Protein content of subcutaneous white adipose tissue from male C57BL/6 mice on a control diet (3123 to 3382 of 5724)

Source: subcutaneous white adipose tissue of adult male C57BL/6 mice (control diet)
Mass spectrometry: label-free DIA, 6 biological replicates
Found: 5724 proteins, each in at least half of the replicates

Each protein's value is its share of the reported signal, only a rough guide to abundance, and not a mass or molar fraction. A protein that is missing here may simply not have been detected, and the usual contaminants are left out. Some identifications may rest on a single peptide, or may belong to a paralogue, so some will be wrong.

| rank | symbol | protein id | name | share (ppm) |
| --- | --- | --- | --- | --- |
| 3123 | Tbc1d2b | Q3U0J8 | TBC1 domain family member 2B | 22 |
| 3124 | Pycard | Q9EPB4 | Apoptosis-associated speck-like protein containing a CARD | 22 |
| 3125 | Ctsf | Q9R013 | Cathepsin F | 22 |
| 3126 | Parp14 | Q2EMV9 | Protein mono-ADP-ribosyltransferase PARP14 | 22 |
| 3127 | Exoc7 | O35250 | Exocyst complex component 7 | 22 |
| 3128 | Cyp20a1 | Q8BKE6 | Cytochrome P450 20A1 | 22 |
| 3129 | Taok1 | Q5F2E8 | Serine/threonine-protein kinase TAO1 | 22 |
| 3130 | C1qbp | O35658 | Complement component 1 Q subcomponent-binding protein, mitochondrial | 22 |
| 3131 | Bag1 | Q60739 | BAG family molecular chaperone regulator 1 | 22 |
| 3132 | Edf1 | Q9JMG1 | Endothelial differentiation-related factor 1 | 22 |
| 3133 | Clns1a | Q61189 | Methylosome subunit pICln | 22 |
| 3134 | Tor1b | Q9ER41 | Torsin-1B | 22 |
| 3135 | Gbp3 | Q61107 | Guanylate-binding protein 3 | 22 |
| 3136 | Coq3 | Q8BMS4 | Ubiquinone biosynthesis O-methyltransferase, mitochondrial | 22 |
| 3137 | Srp9 | P49962 | Signal recognition particle 9 kDa protein | 22 |
| 3138 | Rwdd1 | Q9CQK7 | RWD domain-containing protein 1 | 22 |
| 3139 | Tamm41 | Q3TUH1 | Phosphatidate cytidylyltransferase, mitochondrial | 22 |
| 3140 | Jpt2 | Q6PGH2 | Jupiter microtubule associated homolog 2 | 22 |
| 3141 | Mapkapk2 | P49138 | MAP kinase-activated protein kinase 2 | 22 |
| 3142 | Ube4a | E9Q735 | Ubiquitin conjugation factor E4 A | 22 |
| 3143 | Msrb2 | Q78J03 | Methionine-R-sulfoxide reductase B2, mitochondrial | 22 |
| 3144 | Arsb | P50429 | Arylsulfatase B | 22 |
| 3145 | Amfr | Q9R049 | E3 ubiquitin-protein ligase AMFR | 22 |
| 3146 | Exosc8 | Q9D753 | Exosome complex component RRP43 | 22 |
| 3147 | Obscn | A2AAJ9 | Obscurin | 22 |
| 3148 | Mthfd1l | Q3V3R1 | Monofunctional C1-tetrahydrofolate synthase, mitochondrial | 22 |
| 3149 | Pgam5 | Q8BX10 | Serine/threonine-protein phosphatase PGAM5, mitochondrial | 22 |
| 3150 | Lamtor3 | O88653 | Ragulator complex protein LAMTOR3 | 22 |
| 3151 | Mest | Q07646 | Mesoderm-specific transcript protein | 22 |
| 3152 | Sorbs2 | Q3UTJ2 | Sorbin and SH3 domain-containing protein 2 | 22 |
| 3153 | Acsl4 | Q9QUJ7 | Long-chain-fatty-acid--CoA ligase 4 | 22 |
| 3154 | Alkbh3 | Q8K1E6 | Alpha-ketoglutarate-dependent dioxygenase alkB homolog 3 | 22 |
| 3155 | Phyh | O35386 | Phytanoyl-CoA dioxygenase, peroxisomal | 22 |
| 3156 | Pcmtd1 | P59913 | Protein-L-isoaspartate O-methyltransferase domain-containing protein 1 | 22 |
| 3157 | Hdac2 | P70288 | Histone deacetylase 2 | 22 |
| 3158 | Napsa | O09043 | Napsin-A | 22 |
| 3159 | Pgs1 | Q8BHF7 | CDP-diacylglycerol--glycerol-3-phosphate 3-phosphatidyltransferase, mitochondrial | 22 |
| 3160 | Mtr | A6H5Y3 | Methionine synthase | 22 |
| 3161 | Gtpbp1 | O08582 | GTP-binding protein 1 | 22 |
| 3162 | Comtd1 | Q8BIG7 | Catechol O-methyltransferase domain-containing protein 1 | 22 |
| 3163 | Sdhaf1 | Q3U276 | Succinate dehydrogenase assembly factor 1, mitochondrial | 22 |
| 3164 | Mcts1 | Q9DB27 | Malignant T-cell-amplified sequence 1 | 22 |
| 3165 | Tubg1 | P83887 | Tubulin gamma-1 chain | 21 |
| 3166 | Rab3a | P63011 | Ras-related protein Rab-3A | 21 |
| 3167 | Casp7 | P97864 | Caspase-7 | 21 |
| 3168 | Erlin1 | Q91X78 | Erlin-1 | 21 |
| 3169 | Stat5b | P42232 | Signal transducer and activator of transcription 5B | 21 |
| 3170 | Cpped1 | Q8BFS6 | Serine/threonine-protein phosphatase CPPED1 | 21 |
| 3171 | Myef2 | Q8C854 | Myelin expression factor 2 | 21 |
| 3172 | Pla2g6 | P97819 | 85/88 kDa calcium-independent phospholipase A2 | 21 |
| 3173 | Asap1 | Q9QWY8 | Arf-GAP with SH3 domain, ANK repeat and PH domain-containing protein 1 | 21 |
| 3174 | Taco1 | Q8K0Z7 | Translational activator of cytochrome c oxidase 1 | 21 |
| 3175 | Synrg | Q5SV85 | Synergin gamma | 21 |
| 3176 | Cdk5 | P49615 | Cyclin-dependent kinase 5 | 21 |
| 3177 | Tmem258 | P61166 | Dolichyl-diphosphooligosaccharide--protein glycosyltransferase subunit TMEM258 | 21 |
| 3178 | Gosr2 | O35166 | Golgi SNAP receptor complex member 2 | 21 |
| 3179 | Eogt | Q8BYW9 | EGF domain-specific O-linked N-acetylglucosamine transferase | 21 |
| 3180 | Oga | Q9EQQ9 | Protein O-GlcNAcase | 21 |
| 3181 | Mrps18b | Q99N84 | Small ribosomal subunit protein mS40 | 21 |
| 3182 | Ggcx | Q9QYC7 | Vitamin K-dependent gamma-carboxylase | 21 |
| 3183 | Fra10ac1 | Q8BP78 | Protein FRA10AC1 homolog | 21 |
| 3184 | Apbb1ip | Q8R5A3 | Amyloid beta A4 precursor protein-binding family B member 1-interacting protein | 21 |
| 3185 | Mmp2 | P33434 | 72 kDa type IV collagenase | 21 |
| 3186 | Anapc4 | Q91W96 | Anaphase-promoting complex subunit 4 | 21 |
| 3187 | Casp1 | P29452 | Caspase-1 | 21 |
| 3188 | Dym | Q8CHY3 | Dymeclin | 21 |
| 3189 | Smyd5 | Q3TYX3 | Protein-lysine N-trimethyltransferase SMYD5 | 21 |
| 3190 | Elmo1 | Q8BPU7 | Engulfment and cell motility protein 1 | 21 |
| 3191 | Ythdf3 | Q8BYK6 | YTH domain-containing family protein 3 | 21 |
| 3192 | Vkorc1l1 | Q6TEK5 | Vitamin K epoxide reductase complex subunit 1-like protein 1 | 21 |
| 3193 | Pithd1 | Q8BWR2 | PITH domain-containing protein 1 | 21 |
| 3194 | Atxn10 | P28658 | Ataxin-10 | 21 |
| 3195 | Ldhd | Q7TNG8 | Probable D-lactate dehydrogenase, mitochondrial | 21 |
| 3196 | Tnpo3 | Q6P2B1 | Transportin-3 | 21 |
| 3197 | Creg1 | O88668 | Protein CREG1 | 21 |
| 3198 | Rnps1 | Q99M28 | RNA-binding protein with serine-rich domain 1 | 21 |
| 3199 | Crbn | Q8C7D2 | Protein cereblon | 21 |
| 3200 | Egln1 | Q91YE3 | Egl nine homolog 1 | 21 |
| 3201 | Igkv12-41 | P01635 | Immunoglobulin kappa chain variable 12-41 | 21 |
| 3202 | Plch1 | Q4KWH5 | 1-phosphatidylinositol 4,5-bisphosphate phosphodiesterase eta-1 | 21 |
| 3203 | Emd | O08579 | Emerin | 21 |
| 3204 | Ntan1 | Q64311 | Protein N-terminal asparagine amidohydrolase | 21 |
| 3205 | Ppp2r2d | Q925E7 | Serine/threonine-protein phosphatase 2A 55 kDa regulatory subunit B delta isoform | 21 |
| 3206 | Nfyb | P63139 | Nuclear transcription factor Y subunit beta | 21 |
| 3207 | Uroc1 | Q8VC12 | Urocanate hydratase | 21 |
| 3208 | Klhl22 | Q99JN2 | Kelch-like protein 22 | 21 |
| 3209 | Src | P05480 | Proto-oncogene tyrosine-protein kinase Src | 21 |
| 3210 | Smpd1 | Q04519 | Sphingomyelin phosphodiesterase | 21 |
| 3211 | Dtd2 | Q8BHA3 | D-aminoacyl-tRNA deacylase 2 | 21 |
| 3212 | Mrpl11 | Q9CQF0 | Large ribosomal subunit protein uL11m | 21 |
| 3213 | Abcg2 | Q7TMS5 | Broad substrate specificity ATP-binding cassette transporter ABCG2 | 21 |
| 3214 | Cpox | P36552 | Oxygen-dependent coproporphyrinogen-III oxidase, mitochondrial | 21 |
| 3215 | Nmnat3 | Q99JR6 | Nicotinamide/nicotinic acid mononucleotide adenylyltransferase 3 | 21 |
| 3216 | Lrba | Q9ESE1 | Lipopolysaccharide-responsive and beige-like anchor protein | 21 |
| 3217 | Exoc1 | Q8R3S6 | Exocyst complex component 1 | 21 |
| 3218 | Mcee | Q9D1I5 | Methylmalonyl-CoA epimerase, mitochondrial | 21 |
| 3219 | Ang | P21570 | Angiogenin | 21 |
| 3220 | Lars2 | Q8VDC0 | Probable leucine--tRNA ligase, mitochondrial | 21 |
| 3221 | Pi4k2a | Q2TBE6 | Phosphatidylinositol 4-kinase type 2-alpha | 21 |
| 3222 | Nherf1 | P70441 | Na(+)/H(+) exchange regulatory cofactor NHE-RF1 | 21 |
| 3223 | Gfpt2 | Q9Z2Z9 | Glutamine--fructose-6-phosphate aminotransferase [isomerizing] 2 | 21 |
| 3224 | Eif4g3 | Q80XI3 | Eukaryotic translation initiation factor 4 gamma 3 | 21 |
| 3225 | Inpp4a | Q9EPW0 | Inositol polyphosphate-4-phosphatase type I A | 21 |
| 3226 | Zfyve21 | Q8VCM3 | Zinc finger FYVE domain-containing protein 21 | 21 |
| 3227 | Luc7l2 | Q7TNC4 | Putative RNA-binding protein Luc7-like 2 | 21 |
| 3228 | Clasp2 | Q8BRT1 | CLIP-associating protein 2 | 21 |
| 3229 | Myorg | Q69ZQ1 | Myogenesis-regulating glycosidase | 21 |
| 3230 | Pxdn | Q3UQ28 | Peroxidasin homolog | 21 |
| 3231 | Tsc22d4 | Q9EQN3 | TSC22 domain family protein 4 | 21 |
| 3232 | Jpt1 | P97825 | Jupiter microtubule associated homolog 1 | 21 |
| 3233 | Banf1 | O54962 | Barrier-to-autointegration factor | 21 |
| 3234 | Nrbp2 | Q91V36 | Nuclear receptor-binding protein 2 | 21 |
| 3235 | Mrpl10 | Q3TBW2 | Large ribosomal subunit protein uL10m | 21 |
| 3236 | Tmem30a | Q8VEK0 | Cell cycle control protein 50A | 21 |
| 3237 | Trip12 | G5E870 | E3 ubiquitin-protein ligase TRIP12 | 21 |
| 3238 | Trim47 | Q8C0E3 | E3 ubiquitin-protein ligase TRIM47 | 21 |
| 3239 | Nlrx1 | Q3TL44 | NLR family member X1 | 21 |
| 3240 | Gnao1 | P18872 | Guanine nucleotide-binding protein G(o) subunit alpha | 21 |
| 3241 | Bax | Q07813 | Apoptosis regulator BAX | 21 |
| 3242 | Dpyd | Q8CHR6 | Dihydropyrimidine dehydrogenase [NADP(+)] | 21 |
| 3243 | Abhd10 | Q6PE15 | Palmitoyl-protein thioesterase ABHD10, mitochondrial | 21 |
| 3244 | Pxmp4 | Q9JJW0 | Peroxisomal membrane protein 4 | 21 |
| 3245 | Exosc6 | Q8BTW3 | Exosome complex component MTR3 | 21 |
| 3246 | Lgalsl | Q8VED9 | Galectin-related protein | 21 |
| 3247 | Prkca | P20444 | Protein kinase C alpha type | 21 |
| 3248 | Mtnd5 | P03921 | NADH-ubiquinone oxidoreductase chain 5 | 21 |
| 3249 | Adgre5 | Q9Z0M6 | Adhesion G protein-coupled receptor E5 | 21 |
| 3250 | Gne | Q91WG8 | Bifunctional UDP-N-acetylglucosamine 2-epimerase/N-acetylmannosamine kinase | 21 |
| 3251 | Mtmr3 | Q8K296 | Phosphatidylinositol-3,5-bisphosphate 3-phosphatase MTMR3 | 21 |
| 3252 | Abcb8 | Q9CXJ4 | Mitochondrial potassium channel ATP-binding subunit | 21 |
| 3253 | Proc | P33587 | Vitamin K-dependent protein C | 21 |
| 3254 | Ube2q1 | Q7TSS2 | Ubiquitin-conjugating enzyme E2 Q1 | 20 |
| 3255 | Stam2 | O88811 | Signal transducing adapter molecule 2 | 20 |
| 3256 | Tgfbrap1 | Q3UR70 | Transforming growth factor-beta receptor-associated protein 1 | 20 |
| 3257 | Herc4 | Q6PAV2 | Probable E3 ubiquitin-protein ligase HERC4 | 20 |
| 3258 | Plvap | Q91VC4 | Plasmalemma vesicle-associated protein | 20 |
| 3259 | Cyth1 | Q9QX11 | Cytohesin-1 | 20 |
| 3260 | Ubxn6 | Q99PL6 | UBX domain-containing protein 6 | 20 |
| 3261 | Bckdk | O55028 | Branched-chain alpha-ketoacid dehydrogenase kinase | 20 |
| 3262 | P01631 | P01631 | Ig kappa chain V-II region 26-10 | 20 |
| 3263 | Ctps1 | P70698 | CTP synthase 1 | 20 |
| 3264 | Emc6 | Q9CQW0 | ER membrane protein complex subunit 6 | 20 |
| 3265 | P01728 | P01728 | Immunoglobulin lambda variable 2 | 20 |
| 3266 | Dhx32 | Q8BZS9 | Putative pre-mRNA-splicing factor ATP-dependent RNA helicase DHX32 | 20 |
| 3267 | Nrbp1 | Q99J45 | Nuclear receptor-binding protein | 20 |
| 3268 | Golga7 | Q91W53 | Golgin subfamily A member 7 | 20 |
| 3269 | Pf4 | Q9Z126 | Platelet factor 4 | 20 |
| 3270 | Sfxn5 | Q925N0 | Sideroflexin-5 | 20 |
| 3271 | Trappc13 | Q3TIR1 | Trafficking protein particle complex subunit 13 | 20 |
| 3272 | Cdc34 | Q8CFI2 | Ubiquitin-conjugating enzyme E2 R1 | 20 |
| 3273 | Ppfibp1 | Q8C8U0 | Liprin-beta-1 | 20 |
| 3274 | Ears2 | Q9CXJ1 | Nondiscriminating glutamyl-tRNA synthetase EARS2, mitochondrial | 20 |
| 3275 | Chmp1b1 | Q99LU0 | Charged multivesicular body protein 1B1 | 20 |
| 3276 | Pdk2 | Q9JK42 | [Pyruvate dehydrogenase (acetyl-transferring)] kinase isozyme 2, mitochondrial | 20 |
| 3277 | Alg10b | Q3UGP8 | Dol-P-Glc:Glc(2)Man(9)GlcNAc(2)-PP-Dol alpha-1,2-glucosyltransferase | 20 |
| 3278 | Ppp1r18 | Q8BQ30 | Phostensin | 20 |
| 3279 | Ormdl2 | Q9CQZ0 | ORM1-like protein 2 | 20 |
| 3280 | Vps52 | Q8C754 | Vacuolar protein sorting-associated protein 52 homolog | 20 |
| 3281 | Pik3r4 | Q8VD65 | Phosphoinositide 3-kinase regulatory subunit 4 | 20 |
| 3282 | Snx7 | Q9CY18 | Sorting nexin-7 | 20 |
| 3283 | Mfap4 | Q9D1H9 | Microfibril-associated glycoprotein 4 | 20 |
| 3284 | Smarcc1 | P97496 | SWI/SNF complex subunit SMARCC1 | 20 |
| 3285 | Ppl | Q9R269 | Periplakin | 20 |
| 3286 | Myo1g | Q5SUA5 | Unconventional myosin-Ig | 20 |
| 3287 | Cdk5rap3 | Q99LM2 | CDK5 regulatory subunit-associated protein 3 | 20 |
| 3288 | Dhfr | P00375 | Dihydrofolate reductase | 20 |
| 3289 | Fam210a | Q8BGY7 | Protein FAM210A | 20 |
| 3290 | Cox20 | Q9D7J4 | Cytochrome c oxidase assembly protein COX20, mitochondrial | 20 |
| 3291 | Fmc1 | Q9CR13 | Protein FMC1 homolog | 20 |
| 3292 | Akr1c6 | P70694 | Estradiol 17 beta-dehydrogenase 5 | 20 |
| 3293 | Top1 | Q04750 | DNA topoisomerase 1 | 20 |
| 3294 | Commd9 | Q8K2Q0 | COMM domain-containing protein 9 | 20 |
| 3295 | Abca8b | Q8K440 | ABC-type organic anion transporter ABCA8B | 20 |
| 3296 | Pdp1 | Q3UV70 | [Pyruvate dehydrogenase [acetyl-transferring]]-phosphatase 1, mitochondrial | 20 |
| 3297 | Spon1 | Q8VCC9 | Spondin-1 | 20 |
| 3298 | Srp54 | P14576 | Signal recognition particle subunit SRP54 | 20 |
| 3299 | Tp53rkb | Q99PW4 | EKC/KEOPS complex subunit Tp53rkb | 20 |
| 3300 | Fdx2 | Q9CPW2 | Ferredoxin-2, mitochondrial | 20 |
| 3301 | Zfand6 | Q9DCH6 | AN1-type zinc finger protein 6 | 20 |
| 3302 | Map2k6 | P70236 | Dual specificity mitogen-activated protein kinase kinase 6 | 20 |
| 3303 | Tor1aip1 | Q921T2 | Torsin-1A-interacting protein 1 | 20 |
| 3304 | Smc2 | Q8CG48 | Structural maintenance of chromosomes protein 2 | 20 |
| 3305 | Pecam1 | Q08481 | Platelet endothelial cell adhesion molecule | 20 |
| 3306 | Usp4 | P35123 | Ubiquitin carboxyl-terminal hydrolase 4 | 20 |
| 3307 | Insr | P15208 | Insulin receptor | 20 |
| 3308 | Dhrs3 | O88876 | Short-chain dehydrogenase/reductase 3 | 20 |
| 3309 | Raver1 | Q9CW46 | Ribonucleoprotein PTB-binding 1 | 20 |
| 3310 | Atp13a1 | Q9EPE9 | Endoplasmic reticulum transmembrane helix translocase | 20 |
| 3311 | Sdhd | Q9CXV1 | Succinate dehydrogenase [ubiquinone] cytochrome b small subunit, mitochondrial | 20 |
| 3312 | Igfbp6 | P47880 | Insulin-like growth factor-binding protein 6 | 20 |
| 3313 | Uprt | B1AVZ0 | Uracil phosphoribosyltransferase homolog | 20 |
| 3314 | Commd10 | Q8JZY2 | COMM domain-containing protein 10 | 20 |
| 3315 | Ddx46 | Q569Z5 | Probable ATP-dependent RNA helicase DDX46 | 20 |
| 3316 | Exosc1 | Q9DAA6 | Exosome complex component CSL4 | 20 |
| 3317 | Cisd3 | B1AR13 | CDGSH iron-sulfur domain-containing protein 3, mitochondrial | 20 |
| 3318 | Plekhf2 | Q91WB4 | Pleckstrin homology domain-containing family F member 2 | 20 |
| 3319 | Amy1 | P00687 | Alpha-amylase 1 | 20 |
| 3320 | Zc3hav1 | Q3UPF5 | Zinc finger CCCH-type antiviral protein 1 | 20 |
| 3321 | Tcerg1 | Q8CGF7 | Transcription elongation regulator 1 | 20 |
| 3322 | Rcc1 | Q8VE37 | Regulator of chromosome condensation | 20 |
| 3323 | Rnf7 | Q9WTZ1 | RING-box protein 2 | 20 |
| 3324 | Vat1l | Q80TB8 | Synaptic vesicle membrane protein VAT-1 homolog-like | 20 |
| 3325 | Gfpt1 | P47856 | Glutamine--fructose-6-phosphate aminotransferase [isomerizing] 1 | 20 |
| 3326 | Adrb3 | P25962 | Beta-3 adrenergic receptor | 20 |
| 3327 | Carnmt1 | Q80UY1 | Carnosine N-methyltransferase | 20 |
| 3328 | Eml1 | Q05BC3 | Echinoderm microtubule-associated protein-like 1 | 20 |
| 3329 | Commd1 | Q8K4M5 | COMM domain-containing protein 1 | 20 |
| 3330 | Lbh | Q9CX60 | Protein LBH | 20 |
| 3331 | Rhob | P62746 | Rho-related GTP-binding protein RhoB | 20 |
| 3332 | Timm9 | Q9WV98 | Mitochondrial import inner membrane translocase subunit Tim9 | 20 |
| 3333 | Tmed2 | Q9R0Q3 | Transmembrane emp24 domain-containing protein 2 | 20 |
| 3334 | Slc27a4 | Q91VE0 | Long-chain fatty acid transport protein 4 | 20 |
| 3335 | Tram1 | Q91V04 | Translocating chain-associated membrane protein 1 | 20 |
| 3336 | Fcsk | Q7TMC8 | L-fucose kinase | 20 |
| 3337 | Pex39 | Q9D727 | Peroxisomal biogenesis factor 39 | 20 |
| 3338 | Eftud2 | O08810 | 116 kDa U5 small nuclear ribonucleoprotein component | 20 |
| 3339 | Npm3 | Q9CPP0 | Nucleoplasmin-3 | 20 |
| 3340 | Timm23 | Q9WTQ8 | Mitochondrial import inner membrane translocase subunit Tim23 | 20 |
| 3341 | Ergic2 | Q9CR89 | Endoplasmic reticulum-Golgi intermediate compartment protein 2 | 20 |
| 3342 | Cd200 | O54901 | OX-2 membrane glycoprotein | 19 |
| 3343 | Dpysl5 | Q9EQF6 | Dihydropyrimidinase-related protein 5 | 19 |
| 3344 | Dera | Q91YP3 | Deoxyribose-phosphate aldolase | 19 |
| 3345 | P01787 | P01787 | Ig heavy chain V regions TEPC 15/S107/HPCM1/HPCM2/HPCM3 | 19 |
| 3346 | Igfbp7 | Q61581 | Insulin-like growth factor-binding protein 7 | 19 |
| 3347 | Hsd17b2 | P51658 | Estradiol 17-beta-dehydrogenase 2 | 19 |
| 3348 | Lmnb2 | P21619 | Lamin-B2 | 19 |
| 3349 | Mrps9 | Q9D7N3 | Small ribosomal subunit protein uS9m | 19 |
| 3350 | Dlg1 | Q811D0 | Disks large homolog 1 | 19 |
| 3351 | Dhrs11 | Q3U0B3 | Dehydrogenase/reductase SDR family member 11 | 19 |
| 3352 | Lbp | Q61805 | Lipopolysaccharide-binding protein | 19 |
| 3353 | Tsc22d1 | P62500 | TSC22 domain family protein 1 | 19 |
| 3354 | Slc30a7 | Q9JKN1 | Zinc transporter 7 | 19 |
| 3355 | Hspbp1 | Q99P31 | Hsp70-binding protein 1 | 19 |
| 3356 | Enpp4 | Q8BTJ4 | Bis(5'-adenosyl)-triphosphatase enpp4 | 19 |
| 3357 | Gucy1b1 | O54865 | Guanylate cyclase soluble subunit beta-1 | 19 |
| 3358 | P3h3 | Q8CG70 | Prolyl 3-hydroxylase 3 | 19 |
| 3359 | Ctso | Q8BM88 | Cathepsin O | 19 |
| 3360 | Kcp | Q3U492 | Kielin/chordin-like protein | 19 |
| 3361 | Lsm1 | Q8VC85 | U6 snRNA-associated Sm-like protein LSm1 | 19 |
| 3362 | Oxr1 | Q4KMM3 | Oxidation resistance protein 1 | 19 |
| 3363 | Srgap2 | Q91Z67 | SLIT-ROBO Rho GTPase-activating protein 2 | 19 |
| 3364 | Tomm34 | Q9CYG7 | Mitochondrial import receptor subunit TOM34 | 19 |
| 3365 | Sgpp1 | Q9JI99 | Sphingosine-1-phosphate phosphatase 1 | 19 |
| 3366 | Tnpo2 | Q99LG2 | Transportin-2 | 19 |
| 3367 | Slirp | Q9D8T7 | SRA stem-loop-interacting RNA-binding protein, mitochondrial | 19 |
| 3368 | Fuca1 | Q99LJ1 | Tissue alpha-L-fucosidase | 19 |
| 3369 | Mfsd10 | Q9D2V8 | Major facilitator superfamily domain-containing protein 10 | 19 |
| 3370 | Pam16 | Q9CQV1 | Mitochondrial import inner membrane translocase subunit TIM16 | 19 |
| 3371 | Rap2c | Q8BU31 | Ras-related protein Rap-2c | 19 |
| 3372 | Lgals8 | Q9JL15 | Galectin-8 | 19 |
| 3373 | Vasn | Q9CZT5 | Vasorin | 19 |
| 3374 | Lmcd1 | Q8VEE1 | LIM and cysteine-rich domains protein 1 | 19 |
| 3375 | Ghr | P16882 | Growth hormone receptor | 19 |
| 3376 | P01662 | P01662 | Ig kappa chain V-III region ABPC 22/PC 9245 | 19 |
| 3377 | Ubac2 | Q8R1K1 | Ubiquitin-associated domain-containing protein 2 | 19 |
| 3378 | Gfod1 | Q3UHD2 | Glucose-fructose oxidoreductase domain-containing protein 1 | 19 |
| 3379 | Fmnl2 | A2APV2 | Formin-like protein 2 | 19 |
| 3380 | Ppp1r9b | Q6R891 | Neurabin-2 | 19 |
| 3381 | Srsf9 | Q9D0B0 | Serine/arginine-rich splicing factor 9 | 19 |
| 3382 | Fam98b | Q80VD1 | Protein FAM98B | 19 |